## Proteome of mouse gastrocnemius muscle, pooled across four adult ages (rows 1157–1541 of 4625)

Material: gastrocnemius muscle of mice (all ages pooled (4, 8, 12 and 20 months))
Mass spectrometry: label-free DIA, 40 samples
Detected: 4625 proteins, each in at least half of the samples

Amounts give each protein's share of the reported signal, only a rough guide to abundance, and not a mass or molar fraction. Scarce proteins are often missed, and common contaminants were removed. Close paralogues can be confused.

1157. Proteasome subunit beta type-7 (Psmb7) | 36 ppm
1158. Prefoldin subunit 1 (Pfdn1) | 36 ppm
1159. Small nuclear ribonucleoprotein E (Snrpe) | 36 ppm
1160. Transmembrane protein 14C (Tmem14c) | 36 ppm
1161. Destrin (Dstn) | 36 ppm
1162. FAD-linked sulfhydryl oxidase ALR (Gfer) | 36 ppm
1163. Lysosome-associated membrane glycoprotein 1 (Lamp1) | 36 ppm
1164. WD40 repeat-containing protein SMU1 (Smu1) | 36 ppm
1165. Bcl-2-like protein 13 (Bcl2l13) | 36 ppm
1166. 26S proteasome non-ATPase regulatory subunit 6 (Psmd6) | 36 ppm
1167. Ubiquinone biosynthesis O-methyltransferase, mitochondrial (Coq3) | 36 ppm
1168. Mitochondrial import receptor subunit TOM70 (Tomm70) | 36 ppm
1169. RNA-binding protein 3 (Rbm3) | 36 ppm
1170. Cytochrome c oxidase copper chaperone (Cox17) | 36 ppm
1171. Protein LYRIC (Mtdh) | 36 ppm
1172. Phosphatidylserine lipase ABHD16A (Abhd16a) | 36 ppm
1173. Large ribosomal subunit protein eL39 (Rpl39) | 36 ppm
1174. CCAAT/enhancer-binding protein zeta (Cebpz) | 35 ppm
1175. Hydroxymethylglutaryl-CoA lyase, mitochondrial (Hmgcl) | 35 ppm
1176. Ribose-5-phosphate isomerase (Rpia) | 35 ppm
1177. Quinone oxidoreductase (Cryz) | 35 ppm
1178. F-box only protein 40 (Fbxo40) | 35 ppm
1179. Adipocyte plasma membrane-associated protein (Apmap) | 35 ppm
1180. UV excision repair protein RAD23 homolog A (Rad23a) | 35 ppm
1181. Spectrin alpha chain, non-erythrocytic 1 (Sptan1) | 35 ppm
1182. Serine/arginine-rich splicing factor 1 (Srsf1) | 35 ppm
1183. Myosin, light chain 12A, regulatory, non-sarcomeric (Myl12a) | 35 ppm
1184. COP9 signalosome complex subunit 7a (Cops7a) | 35 ppm
1185. Cerebral dopamine neurotrophic factor (Cdnf) | 35 ppm
1186. DCN1-like protein 2 (Dcun1d2) | 35 ppm
1187. BolA-like protein 1 (Bola1) | 35 ppm
1188. Importin-5 (Ipo5) | 35 ppm
1189. Guanine nucleotide-binding protein G(i) subunit alpha-2 (Gnai2) | 35 ppm
1190. Serine hydroxymethyltransferase, cytosolic (Shmt1) | 35 ppm
1191. 26S proteasome non-ATPase regulatory subunit 14 (Psmd14) | 35 ppm
1192. Splicing factor 3A subunit 1 (Sf3a1) | 35 ppm
1193. Cullin-4A (Cul4a) | 35 ppm
1194. E3 ubiquitin-protein ligase RNF123 (Rnf123) | 35 ppm
1195. Regulator of G-protein signaling 5 (Rgs5) | 35 ppm
1196. Activated RNA polymerase II transcriptional coactivator p15 (Sub1) | 35 ppm
1197. Protein S100-A11 (S100a11) | 35 ppm
1198. Eukaryotic translation initiation factor 3 subunit E (Eif3e) | 35 ppm
1199. ATP-binding cassette sub-family C member 9 (Abcc9) | 35 ppm
1200. NADH-cytochrome b5 reductase 3 (Cyb5r3) | 34 ppm
1201. Myomesin-3 (Myom3) | 34 ppm
1202. Diphosphoinositol polyphosphate phosphohydrolase 1 (Nudt3) | 34 ppm
1203. 26S proteasome non-ATPase regulatory subunit 3 (Psmd3) | 34 ppm
1204. Prefoldin subunit 2 (Pfdn2) | 34 ppm
1205. Fibrinogen beta chain (Fgb) | 34 ppm
1206. Calcium-binding protein 39-like (Cab39l) | 34 ppm
1207. Small COPII coat GTPase SAR1A (Sar1a) | 34 ppm
1208. Sulfide:quinone oxidoreductase, mitochondrial (Sqor) | 34 ppm
1209. Vesicle-trafficking protein SEC22b (Sec22b) | 34 ppm
1210. Mitochondrial fission process protein 1 (Mtfp1) | 34 ppm
1211. Immunoglobulin heavy variable 1-81 (Ighv1-81) | 34 ppm
1212. Immunoglobulin kappa variable 5-39 (Igkv5-39) | 34 ppm
1213. O-phosphoseryl-tRNA(Sec) selenium transferase (Sepsecs) | 34 ppm
1214. Dolichyl-diphosphooligosaccharide--protein glycosyltransferase subunit 2 (Rpn2) | 34 ppm
1215. Glutaminase kidney isoform, mitochondrial (Gls) | 34 ppm
1216. Peroxiredoxin-like 2A (Prxl2a) | 34 ppm
1217. Serine/threonine-protein phosphatase CPPED1 (Cpped1) | 34 ppm
1218. Adenosine 5'-monophosphoramidase HINT2 (Hint2) | 34 ppm
1219. Collagen alpha-2(IV) chain (Col4a2) | 34 ppm
1220. Macrophage-capping protein (Capg) | 34 ppm
1221. Mitochondrial antiviral-signaling protein (Mavs) | 34 ppm
1222. Exopolyphosphatase PRUNE1 (Prune1) | 34 ppm
1223. Serine/threonine-protein kinase SBK2 (Sbk2) | 33 ppm
1224. Neurofilament light polypeptide (Nefl) | 33 ppm
1225. Mitochondrial import receptor subunit TOM22 homolog (Tomm22) | 33 ppm
1226. Laforin (Epm2a) | 33 ppm
1227. Ras-related protein Ral-A (Rala) | 33 ppm
1228. sn-1-specific diacylglycerol lipase ABHD11 (Abhd11) | 33 ppm
1229. Endoplasmic reticulum resident protein 44 (Erp44) | 33 ppm
1230. Muscleblind-like protein 1 (Mbnl1) | 33 ppm
1231. Fibrinogen gamma chain (Fgg) | 33 ppm
1232. UBX domain-containing protein 1 (Ubxn1) | 33 ppm
1233. Alpha-methylacyl-CoA racemase (Amacr) | 33 ppm
1234. Toll-interacting protein (Tollip) | 33 ppm
1235. Endonuclease G, mitochondrial (Endog) | 33 ppm
1236. Dual specificity mitogen-activated protein kinase kinase 4 (Map2k4) | 33 ppm
1237. 1-phosphatidylinositol 4,5-bisphosphate phosphodiesterase beta-1 (Plcb1) | 33 ppm
1238. Phosphatidylinositol-3-phosphatase SAC1 (Sacm1l) | 33 ppm
1239. Ras-related protein R-Ras2 (Rras2) | 33 ppm
1240. Vacuolar protein sorting-associated protein 35 (Vps35) | 33 ppm
1241. 5'-AMP-activated protein kinase subunit gamma-1 (Prkag1) | 32 ppm
1242. V-type proton ATPase catalytic subunit A (Atp6v1a) | 32 ppm
1243. Amine oxidase [flavin-containing] A (Maoa) | 32 ppm
1244. 28 kDa heat- and acid-stable phosphoprotein (Pdap1) | 32 ppm
1245. Isoleucine--tRNA ligase, cytoplasmic (Iars1) | 32 ppm
1246. Transmembrane protein 11, mitochondrial (Tmem11) | 32 ppm
1247. Putative adenosylhomocysteinase 3 (Ahcyl2) | 32 ppm
1248. RING-box protein 2 (Rnf7) | 32 ppm
1249. Calcium load-activated calcium channel (Tmco1) | 32 ppm
1250. Elongation factor G, mitochondrial (Gfm1) | 32 ppm
1251. Histone-lysine N-methyltransferase SETD7 (Setd7) | 32 ppm
1252. Ubiquitin-like protein 5 (Ubl5) | 32 ppm
1253. Potassium-transporting ATPase alpha chain 1 (Atp4a) | 32 ppm
1254. Collagen alpha-1(XV) chain (Col15a1) | 32 ppm
1255. Adapter molecule crk (Crk) | 32 ppm
1256. Dual specificity mitogen-activated protein kinase kinase 3 (Map2k3) | 32 ppm
1257. Voltage-dependent calcium channel gamma-6 subunit (Cacng6) | 32 ppm
1258. Serine--tRNA ligase, cytoplasmic (Sars1) | 32 ppm
1259. Transmembrane emp24 domain-containing protein 9 (Tmed9) | 32 ppm
1260. Heterogeneous nuclear ribonucleoprotein H (Hnrnph1) | 32 ppm
1261. Growth factor receptor-bound protein 2 (Grb2) | 32 ppm
1262. Small glutamine-rich tetratricopeptide repeat-containing protein alpha (Sgta) | 32 ppm
1263. Signal transducer and activator of transcription 5B (Stat5b) | 32 ppm
1264. Alpha-actinin-1 (Actn1) | 31 ppm
1265. UPF0598 protein C8orf82 homolog (Q8VE95) | 31 ppm
1266. Beta-taxilin (Txlnb) | 31 ppm
1267. Sodium channel protein type 4 subunit alpha (Scn4a) | 31 ppm
1268. Phosphomannomutase 2 (Pmm2) | 31 ppm
1269. Eukaryotic translation initiation factor 6 (Eif6) | 31 ppm
1270. Protein jagunal homolog 1 (Jagn1) | 31 ppm
1271. Ubiquitin-conjugating enzyme E2 D1 (Ube2d1) | 31 ppm
1272. Multiple myeloma tumor-associated protein 2 homolog (Mmtag2) | 31 ppm
1273. SRA stem-loop-interacting RNA-binding protein, mitochondrial (Slirp) | 31 ppm
1274. Protein phosphatase 1 regulatory subunit 12B (Ppp1r12b) | 31 ppm
1275. Dystrobrevin alpha (Dtna) | 31 ppm
1276. Mitochondrial peptide methionine sulfoxide reductase (Msra) | 31 ppm
1277. Xaa-Pro dipeptidase (Pepd) | 31 ppm
1278. Major vault protein (Mvp) | 31 ppm
1279. GTPase NRas (Nras) | 31 ppm
1280. Protein cordon-bleu (Cobl) | 31 ppm
1281. Peptidyl-prolyl cis-trans isomerase D (Ppid) | 31 ppm
1282. NFU1 iron-sulfur cluster scaffold homolog, mitochondrial (Nfu1) | 31 ppm
1283. ATPase GET3 (Get3) | 31 ppm
1284. E3 ubiquitin-protein ligase RBX1 (Rbx1) | 31 ppm
1285. Arsenite methyltransferase (As3mt) | 31 ppm
1286. Transmembrane emp24 domain-containing protein 5 (Tmed5) | 31 ppm
1287. Serine hydrolase RBBP9 (Rbbp9) | 31 ppm
1288. Cartilage oligomeric matrix protein (Comp) | 30 ppm
1289. 2-oxoisovalerate dehydrogenase subunit alpha, mitochondrial (Bckdha) | 30 ppm
1290. RNA transcription, translation and transport factor protein (RTRAF) | 30 ppm
1291. Extended synaptotagmin-1 (Esyt1) | 30 ppm
1292. Fatty acid-binding protein 5 (Fabp5) | 30 ppm
1293. Heterogeneous nuclear ribonucleoprotein L (Hnrnpl) | 30 ppm
1294. Vacuolar protein sorting-associated protein 26A (Vps26a) | 30 ppm
1295. DnaJ homolog subfamily A member 4 (Dnaja4) | 30 ppm
1296. ATP synthase subunit s, mitochondrial (Dmac2l) | 30 ppm
1297. Vesicle-associated membrane protein 2 (Vamp2) | 30 ppm
1298. Tenascin XB (Tnxb) | 30 ppm
1299. Large ribosomal subunit protein eL43 (Rpl37a) | 30 ppm
1300. Splicing factor 3B subunit 3 (Sf3b3) | 30 ppm
1301. Nexilin (Nexn) | 30 ppm
1302. Dolichyl-diphosphooligosaccharide--protein glycosyltransferase subunit STT3A (Stt3a) | 30 ppm
1303. Sialidase-2 (Neu2) | 30 ppm
1304. OCIA domain-containing protein 2 (Ociad2) | 30 ppm
1305. Coronin-6 (Coro6) | 30 ppm
1306. ATP-dependent RNA helicase DDX1 (Ddx1) | 30 ppm
1307. ATP-binding cassette sub-family E member 1 (Abce1) | 30 ppm
1308. Protein Daple (Ccdc88c) | 30 ppm
1309. Collagen alpha-1(I) chain (Col1a1) | 30 ppm
1310. Derlin-1 (Derl1) | 30 ppm
1311. Guanine nucleotide-exchange factor SEC12 (Preb) | 30 ppm
1312. Cullin-1 (Cul1) | 30 ppm
1313. Eukaryotic peptide chain release factor subunit 1 (Etf1) | 30 ppm
1314. Microtubule-associated protein RP/EB family member 3 (Mapre3) | 30 ppm
1315. Leukocyte elastase inhibitor A (Serpinb1a) | 30 ppm
1316. Putative glutathione-specific gamma-glutamylcyclotransferase 2 (Chac2) | 30 ppm
1317. Angiotensin-converting enzyme (Ace) | 30 ppm
1318. Large ribosomal subunit protein eL28 (Rpl28) | 30 ppm
1319. Actin-related protein 2/3 complex subunit 5-like protein (Arpc5l) | 30 ppm
1320. Aldo-keto reductase family 1 member A1 (Akr1a1) | 30 ppm
1321. Serpin H1 (Serpinh1) | 30 ppm
1322. CapZ-interacting protein (Rcsd1) | 29 ppm
1323. Plasminogen (Plg) | 29 ppm
1324. Eukaryotic initiation factor 4A-I (Eif4a1) | 29 ppm
1325. CXXC motif containing zinc binding protein (Czib) | 29 ppm
1326. Kynurenine--oxoglutarate transaminase 1 (Kyat1) | 29 ppm
1327. EH domain-containing protein 1 (Ehd1) | 29 ppm
1328. Protein CDV3 (Cdv3) | 29 ppm
1329. Pre-mRNA-processing-splicing factor 8 (Prpf8) | 29 ppm
1330. Protein canopy homolog 2 (Cnpy2) | 29 ppm
1331. Ribose-phosphate diphosphokinase (Prps1l1) | 29 ppm
1332. Methylthioribulose-1-phosphate dehydratase (Apip) | 29 ppm
1333. Ethanolamine-phosphate cytidylyltransferase (Pcyt2) | 29 ppm
1334. Peroxisomal 2,4-dienoyl-CoA reductase [(3E)-enoyl-CoA-producing] (Decr2) | 29 ppm
1335. DNA-directed RNA polymerase II subunit RPB7 (Polr2g) | 29 ppm
1336. Tripeptidyl-peptidase 2 (Tpp2) | 29 ppm
1337. Metaxin-1 (Mtx1) | 29 ppm
1338. 14-3-3 protein theta (Ywhaq) | 29 ppm
1339. 5'-AMP-activated protein kinase subunit beta-2 (Prkab2) | 29 ppm
1340. Microtubule-associated protein 1B (Map1b) | 29 ppm
1341. CDP-diacylglycerol--inositol 3-phosphatidyltransferase (Cdipt) | 29 ppm
1342. DNA replication licensing factor MCM5 (Mcm5) | 29 ppm
1343. Actin-related protein 2/3 complex subunit 2 (Arpc2) | 29 ppm
1344. Gamma-glutamylcyclotransferase (Ggct) | 29 ppm
1345. Prostaglandin reductase-3 (Ptgr3) | 29 ppm
1346. Oxygen-dependent coproporphyrinogen-III oxidase, mitochondrial (Cpox) | 29 ppm
1347. Sarcolemmal membrane-associated protein (Slmap) | 28 ppm
1348. Dehydrogenase/reductase SDR family member 4 (Dhrs4) | 28 ppm
1349. Myosin-14 (Myh14) | 28 ppm
1350. Glutathione S-transferase Mu 4 (Gstm4) | 28 ppm
1351. Transmembrane protein 256 (Tmem256) | 28 ppm
1352. Musculoskeletal embryonic nuclear protein 1 (Mustn1) | 28 ppm
1353. Alpha-2-macroglobulin receptor-associated protein (Lrpap1) | 28 ppm
1354. Transforming growth factor-beta-induced protein ig-h3 (Tgfbi) | 28 ppm
1355. Mitochondrial inner membrane m-AAA protease component AFG3L2 (Afg3l2) | 28 ppm
1356. Phosphatidylcholine transfer protein (Pctp) | 28 ppm
1357. Transcription regulator protein BACH2 (Bach2) | 28 ppm
1358. Echinoderm microtubule-associated protein-like 2 (Eml2) | 28 ppm
1359. LanC-like protein 2 (Lancl2) | 28 ppm
1360. Protein SGT1 homolog (Sugt1) | 28 ppm
1361. Cytosolic 5'-nucleotidase 3A (Nt5c3a) | 28 ppm
1362. Succinate-semialdehyde dehydrogenase, mitochondrial (Aldh5a1) | 28 ppm
1363. Deaminated glutathione amidase (Nit1) | 28 ppm
1364. Protein S100-A13 (S100a13) | 28 ppm
1365. Ubiquitin-conjugating enzyme E2 G2 (Ube2g2) | 28 ppm
1366. Cytoplasmic aconitate hydratase (Aco1) | 27 ppm
1367. Mesencephalic astrocyte-derived neurotrophic factor (Manf) | 27 ppm
1368. Ragulator complex protein LAMTOR2 (Lamtor2) | 27 ppm
1369. Monoglyceride lipase (Mgll) | 27 ppm
1370. Outer mitochondrial transmembrane helix translocase (Atad1) | 27 ppm
1371. N-acetyltaurine hydrolase (Pter) | 27 ppm
1372. LIM and senescent cell antigen-like-containing domain protein 1 (Lims1) | 27 ppm
1373. ERI1 exoribonuclease 3 (Eri3) | 27 ppm
1374. Influenza virus NS1A-binding protein homolog (Ivns1abp) | 27 ppm
1375. Dolichyl-diphosphooligosaccharide--protein glycosyltransferase subunit MAGT1 (Magt1) | 27 ppm
1376. Mitogen-activated protein kinase 14 (Mapk14) | 27 ppm
1377. Prefoldin subunit 5 (Pfdn5) | 27 ppm
1378. Histone H1.5 (H1-5) | 27 ppm
1379. PDZ domain-containing protein MAGIX (Magix) | 27 ppm
1380. Acyl-coenzyme A thioesterase 9, mitochondrial (Acot9) | 27 ppm
1381. 3-ketoacyl-CoA thiolase A, peroxisomal (Acaa1a) | 27 ppm
1382. EH domain-containing protein 4 (Ehd4) | 27 ppm
1383. Prostaglandin E synthase 2 (Ptges2) | 27 ppm
1384. NAD-dependent protein deacetylase sirtuin-2 (Sirt2) | 27 ppm
1385. Haloacid dehalogenase-like hydrolase domain-containing 5 (Hdhd5) | 27 ppm
1386. U8 snoRNA-decapping enzyme (Nudt16) | 27 ppm
1387. Dynactin subunit 3 (Dctn3) | 27 ppm
1388. N-lysine methyltransferase SMYD2 (Smyd2) | 27 ppm
1389. Casein kinase II subunit beta (Csnk2b) | 27 ppm
1390. Corrinoid adenosyltransferase MMAB (Mmab) | 27 ppm
1391. Plastin-2 (Lcp1) | 27 ppm
1392. Septin-7 (Septin7) | 27 ppm
1393. Complement factor H (Cfh) | 27 ppm
1394. ABC-type oligopeptide transporter ABCB9 (Abcb9) | 27 ppm
1395. Myosin regulatory light chain 2, atrial isoform (Myl7) | 26 ppm
1396. Laminin subunit beta-2 (Lamb2) | 26 ppm
1397. Methionine aminopeptidase 2 (Metap2) | 26 ppm
1398. NEDD8-activating enzyme E1 catalytic subunit (Uba3) | 26 ppm
1399. Alpha-1-antitrypsin 1-3 (Serpina1c) | 26 ppm
1400. Mannosyl-oligosaccharide glucosidase (Mogs) | 26 ppm
1401. Pre-mRNA-processing factor 19 (Prpf19) | 26 ppm
1402. Sarcosine dehydrogenase, mitochondrial (Sardh) | 26 ppm
1403. Microtubule-actin cross-linking factor 1, isoforms 1/2/3/4 (Macf1) | 26 ppm
1404. Cytosolic 10-formyltetrahydrofolate dehydrogenase (Aldh1l1) | 26 ppm
1405. Pyruvate kinase PKLR (Pklr) | 26 ppm
1406. Proteasome adapter and scaffold protein ECM29 (Ecpas) | 26 ppm
1407. Palladin (Palld) | 26 ppm
1408. Tensin-1 (Tns1) | 26 ppm
1409. Mitochondrial import inner membrane translocase subunit Tim8 B (Timm8b) | 26 ppm
1410. FH1/FH2 domain-containing protein 1 (Fhod1) | 26 ppm
1411. ER membrane protein complex subunit 2 (Emc2) | 26 ppm
1412. Tubulointerstitial nephritis antigen-like (Tinagl1) | 26 ppm
1413. Kalirin (Kalrn) | 26 ppm
1414. Wolframin (Wfs1) | 26 ppm
1415. Transmembrane emp24 domain-containing protein 4 (Tmed4) | 26 ppm
1416. Guanidinoacetate N-methyltransferase (Gamt) | 26 ppm
1417. Immunoglobulin heavy constant alpha (Igha) | 26 ppm
1418. Transmembrane protein 43 (Tmem43) | 26 ppm
1419. AP-2 complex subunit alpha-2 (Ap2a2) | 26 ppm
1420. Eukaryotic translation initiation factor 4 gamma 2 (Eif4g2) | 26 ppm
1421. Fructosamine-3-kinase (Fn3k) | 26 ppm
1422. V-type proton ATPase subunit E 1 (Atp6v1e1) | 26 ppm
1423. Protein disulfide isomerase Creld1 (Creld1) | 26 ppm
1424. Trafficking protein particle complex subunit 3 (Trappc3) | 26 ppm
1425. CYFIP-related Rac1 interactor B (Cyrib) | 26 ppm
1426. Alanine aminotransferase 2 (Gpt2) | 26 ppm
1427. Major prion protein (Prnp) | 26 ppm
1428. Fatty acid-binding protein, liver (Fabp1) | 26 ppm
1429. Septin-2 (Septin2) | 26 ppm
1430. Heat shock protein 105 kDa (Hsph1) | 26 ppm
1431. Threonine--tRNA ligase 2, cytoplasmic (Tars3) | 25 ppm
1432. Smoothelin (Smtn) | 25 ppm
1433. Cysteine-rich protein 1 (Crip1) | 25 ppm
1434. Hypoxia up-regulated protein 1 (Hyou1) | 25 ppm
1435. Eukaryotic translation initiation factor 2 subunit 2 (Eif2s2) | 25 ppm
1436. carboxypeptidase B1 (Tissue) (Cpb1) | 25 ppm
1437. ATP-dependent (S)-NAD(P)H-hydrate dehydratase (Naxd) | 25 ppm
1438. Mitochondrial potassium channel ATP-binding subunit (Abcb8) | 25 ppm
1439. 1-acyl-sn-glycerol-3-phosphate acyltransferase gamma (Agpat3) | 25 ppm
1440. Proteolipid protein 2 (Plp2) | 25 ppm
1441. Macrophage mannose receptor 1 (Mrc1) | 25 ppm
1442. RNA 3'-terminal phosphate cyclase (RtcA) | 25 ppm
1443. General vesicular transport factor p115 (Uso1) | 25 ppm
1444. Muscular LMNA-interacting protein (Mlip) | 25 ppm
1445. Protein argonaute-2 (Ago2) | 25 ppm
1446. Protein transport protein Sec23A (Sec23a) | 25 ppm
1447. N-acetylneuraminate-9-phosphate synthase (Nans) | 25 ppm
1448. Signal peptidase complex subunit 3 (Spcs3) | 25 ppm
1449. Small nuclear ribonucleoprotein Sm D3 (Snrpd3) | 25 ppm
1450. Oxysterol-binding protein 1 (Osbp) | 25 ppm
1451. RNA-binding protein FUS (Fus) | 25 ppm
1452. Inosine triphosphate pyrophosphatase (Itpa) | 25 ppm
1453. Eukaryotic translation initiation factor 3 subunit G (Eif3g) | 25 ppm
1454. Ubiquitin-associated domain-containing protein 1 (Ubac1) | 25 ppm
1455. Glucosidase 2 subunit beta (Prkcsh) | 25 ppm
1456. Cold shock domain-containing protein E1 (Csde1) | 25 ppm
1457. V-type proton ATPase subunit B, brain isoform (Atp6v1b2) | 25 ppm
1458. Myosin-11 (Myh11) | 25 ppm
1459. Homer protein homolog 1 (Homer1) | 25 ppm
1460. Malonyl-CoA decarboxylase, mitochondrial (Mlycd) | 25 ppm
1461. Purine nucleoside phosphorylase (Pnp) | 25 ppm
1462. Probable ATP-dependent RNA helicase DDX5 (Ddx5) | 25 ppm
1463. Guanine nucleotide-binding protein subunit alpha-11 (Gna11) | 25 ppm
1464. Fructose-bisphosphate aldolase B (Aldob) | 25 ppm
1465. T-complex protein 1 subunit zeta (Cct6a) | 25 ppm
1466. Protein S100-A4 (S100a4) | 24 ppm
1467. Putative protein PTGES3L (Ptges3l) | 24 ppm
1468. Casein kinase II subunit alpha (Csnk2a1) | 24 ppm
1469. Iron-sulfur clusters transporter ABCB7, mitochondrial (Abcb7) | 24 ppm
1470. Stomatin-like protein 2, mitochondrial (Stoml2) | 24 ppm
1471. Protein arginine N-methyltransferase 1 (Prmt1) | 24 ppm
1472. Ubiquitin-fold modifier 1 (Ufm1) | 24 ppm
1473. Beta-2-microglobulin (B2m) | 24 ppm
1474. GTP:AMP phosphotransferase AK3, mitochondrial (Ak3) | 24 ppm
1475. Mitochondrial import inner membrane translocase subunit TIM44 (Timm44) | 24 ppm
1476. Tubulin-folding cofactor B (Tbcb) | 24 ppm
1477. Peptidyl-tRNA hydrolase 2, mitochondrial (Ptrh2) | 24 ppm
1478. Queuosine 5'-phosphate N-glycosylase/hydrolase (QNG1) | 24 ppm
1479. Nucleosome assembly protein 1-like 1 (Nap1l1) | 24 ppm
1480. Dehydrogenase/reductase SDR family member 7B (Dhrs7b) | 24 ppm
1481. Protein MEMO1 (Memo1) | 24 ppm
1482. Threonine--tRNA ligase 1, cytoplasmic (Tars1) | 24 ppm
1483. Tubulin-specific chaperone A (Tbca) | 24 ppm
1484. Secernin-2 (Scrn2) | 24 ppm
1485. Ubiquitin carboxyl-terminal hydrolase 9X (Usp9x) | 24 ppm
1486. Presequence protease, mitochondrial (Pitrm1) | 24 ppm
1487. Holocytochrome c-type synthase (Hccs) | 24 ppm
1488. Complement factor D (Cfd) | 24 ppm
1489. Alpha-1-acid glycoprotein 1 (Orm1) | 24 ppm
1490. DnaJ homolog subfamily B member 4 (Dnajb4) | 24 ppm
1491. Calcium/calmodulin-dependent protein kinase type II subunit delta (Camk2d) | 24 ppm
1492. N-terminal EF-hand calcium-binding protein 2 (Necab2) | 24 ppm
1493. Dipeptidyl peptidase 3 (Dpp3) | 24 ppm
1494. Mitochondrial import inner membrane translocase subunit Tim10 (Timm10) | 24 ppm
1495. Repetin (Rptn) | 24 ppm
1496. 2-methoxy-6-polyprenyl-1,4-benzoquinol methylase, mitochondrial (Coq5) | 24 ppm
1497. Thioredoxin reductase-like selenoprotein T (Selenot) | 24 ppm
1498. Immunoglobulin kappa chain variable 8-27 (Igkv8-27) | 24 ppm
1499. Glutathione S-transferase A3 (Gsta3) | 24 ppm
1500. Cdc42-interacting protein 4 (Trip10) | 24 ppm
1501. Solute carrier family 2, facilitated glucose transporter member 4 (Slc2a4) | 24 ppm
1502. Oxaloacetate tautomerase FAHD1, mitochondrial (Fahd1) | 23 ppm
1503. Twinfilin-2 (Twf2) | 23 ppm
1504. Ubiquitin-conjugating enzyme E2 R2 (Ube2r2) | 23 ppm
1505. Phosphopentomutase (Pgm2) | 23 ppm
1506. Splicing factor, proline- and glutamine-rich (Sfpq) | 23 ppm
1507. 6-phosphofructo-2-kinase/fructose-2,6-bisphosphatase 1 (Pfkfb1) | 23 ppm
1508. GrpE protein homolog 1, mitochondrial (Grpel1) | 23 ppm
1509. Septin-11 (Septin11) | 23 ppm
1510. Coatomer subunit beta' (Copb2) | 23 ppm
1511. Immunoglobulin heavy constant gamma 3 (Ighg3) | 23 ppm
1512. Mitochondrial import inner membrane translocase subunit Tim22 (Timm22) | 23 ppm
1513. Heat shock 70 kDa protein 1A (Hspa1a) | 23 ppm
1514. Activator of 90 kDa heat shock protein ATPase homolog 1 (Ahsa1) | 23 ppm
1515. Clathrin light chain B (Cltb) | 23 ppm
1516. Keratin, type II cytoskeletal 8 (Krt8) | 23 ppm
1517. Dehydrogenase/reductase SDR family member 11 (Dhrs11) | 23 ppm
1518. Target of Myb1 membrane trafficking protein (Tom1) | 23 ppm
1519. Serine/arginine-rich splicing factor 7 (Srsf7) | 23 ppm
1520. Phosphatidylinositol transfer protein beta isoform (Pitpnb) | 23 ppm
1521. Ankyrin-3 (Ank3) | 23 ppm
1522. Serine beta-lactamase-like protein LACTB, mitochondrial (Lactb) | 23 ppm
1523. Proteasome activator complex subunit 2 (Psme2) | 23 ppm
1524. Heat shock protein beta-3 (Hspb3) | 23 ppm
1525. Rho GTPase-activating protein 18 (Arhgap18) | 23 ppm
1526. DCN1-like protein 1 (Dcun1d1) | 23 ppm
1527. Eukaryotic translation initiation factor 3 subunit L (Eif3l) | 23 ppm
1528. DnaJ homolog subfamily C member 11 (Dnajc11) | 23 ppm
1529. Nuclear protein localization protein 4 homolog (Nploc4) | 23 ppm
1530. Probable ATP-dependent RNA helicase DDX6 (Ddx6) | 23 ppm
1531. Ubiquitin carboxyl-terminal hydrolase 15 (Usp15) | 23 ppm
1532. ATPase family AAA domain-containing protein 3A (Atad3a) | 23 ppm
1533. Immunoglobulin-binding protein 1 (Igbp1) | 23 ppm
1534. Eukaryotic translation initiation factor 3 subunit K (Eif3k) | 23 ppm
1535. Dipeptidase 1 (Dpep1) | 23 ppm
1536. Cullin-3 (Cul3) | 23 ppm
1537. Phospholipase A and acyltransferase 3 (Plaat3) | 23 ppm
1538. Acetyl-CoA carboxylase 2 (Acacb) | 23 ppm
1539. Serine/threonine-protein kinase Nek7 (Nek7) | 23 ppm
1540. Coagulation factor XIII A chain (F13a1) | 23 ppm
1541. Mitochondrial import inner membrane translocase subunit Tim9 (Timm9) | 23 ppm